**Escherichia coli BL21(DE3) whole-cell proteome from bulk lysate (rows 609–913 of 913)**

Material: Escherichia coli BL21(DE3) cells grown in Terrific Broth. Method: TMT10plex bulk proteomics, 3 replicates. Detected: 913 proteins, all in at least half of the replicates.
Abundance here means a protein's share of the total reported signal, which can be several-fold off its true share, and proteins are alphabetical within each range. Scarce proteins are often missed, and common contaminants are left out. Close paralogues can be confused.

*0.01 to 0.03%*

  acrA
  agp
  apaH
  argA
  argP
  arnC
  aroD
  aroE
  asnA
  asnB
  azoR
  bamA
  bamC
  basR
  bepA
  birA
  bolA
  btsR
  clpP
  cmoB
  cpdA
  cra
  creA
  csdE
  cspD
  cytR
  darP
  degQ
  dksA
  dtd
  eptB
  era
  fabA
  fdhE
  fdoH
  fdx
  flgE
  flgK
  folC
  folX
  frmR
  fruK
  ftsN
  ftsP
  fumC
  garR
  gcd
  glnD
  glnE
  glyQ
  gpmB
  gppA
  gpsA
  gpt
  gudD
  gutQ
  hemE
  hflK
  hflX
  hisD
  hisG
  hmp
  hscB
  hslV
  hxpA
  hxpB
  ibpA
  ilvE
  kdsB
  kdsD
  lipB
  lldD
  lptB
  ltaE
  maeA
  metAS
  miaA
  moeA
  mpl
  msrA
  msrC
  mukE
  murB
  murD
  murE
  nadC
  nagZ
  ndk
  nfo
  nikE
  nlpD
  nrdR
  nudE
  nuoE
  nuoN
  nupC
  osmC
  oxyR
  pbpG
  pcnB
  pdxJ
  pepE
  pgi
  ppnP
  ppx
  pth
  ptrA
  purF
  purL
  purR
  purU
  queC
  rapZ
  ratB
  rfbA
  ribB
  ribF
  rimO
  rimP
  rlmE
  rluB
  rna
  rnc
  rng
  rnk
  rob
  rodZ
  rpmD
  rseB
  rsmA
  rsmB
  rsmG
  rsmH
  rsmI
  sad
  sdhB
  secD
  secF
  selB
  serB
  slyB
  slyD
  solA
  srlD
  sthA
  tesA
  thrA
  thrC
  tmk
  tolQ
  trkA
  trmA
  truD
  ttcA
  tusA
  ubiF
  ubiI
  udp
  ugpQ
  uspA
  uspE
  uup
  xseB
  yaaA
  yacL
  yadG
  yafC
  yafJ
  yajD
  ybfF
  ybiB
  ybiV
  ycaO
  ycaR
  ycbX
  ycgL
  yciI
  yciK
  ydgJ
  ydjA
  yecJ
  yeiR
  yejL
  yfaY
  yfcD
  ygfB
  yggL
  yggN
  yghU
  yhbS
  yhbY
  yheS
  yihI
  yjjA
  ykgE
  yniA
  yqcA
  yqjI
  zapA
  zapB
  zapD
  znuA
  zur

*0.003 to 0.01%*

  add
  alaA
  alaC
  allR
  alr
  argE
  argI
  aroH
  artP
  coaD
  codA
  csdA
  curA
  cutC
  cysB
  cysK
  cysP
  cysQ
  dcd
  def
  dnaB
  dnaX
  dsbC
  dxr
  flgL
  glgA
  glgP
  glpQ
  hyaE
  hybA
  ispE
  ivy
  lacI
  ldcA
  malK
  manB
  metL
  moaB
  moaE
  mog
  murI
  mutS
  nanR
  nfi
  pdxK
  pncB
  prkB
  ptsP
  pxpC
  rdgB
  relA
  rhlE
  ribD
  rimM
  rlmJ
  rlmL
  rlmM
  rnt
  rpe
  rraB
  rsmC
  srlB
  talA
  tesB
  tgt
  tolA
  trpR
  trxC
  tsaC
  tyrR
  ubiC
  ucpA
  uvrD
  xerC
  yciO
  ydiZ
  yecA
  yecM
  ygiC
  yhcN
  yhdE
  yhfA
  yiaJ
  yjbQ
  yjdC
  yjiA
  yjjX
  ymdB
  yoaB
  yqfB
  yqgF
  zapG

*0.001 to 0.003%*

  cusB
  fadR
  ibaG
  mobA
  nudK
  panZ
  rcsF
  rfbD
  ushA
  yaeP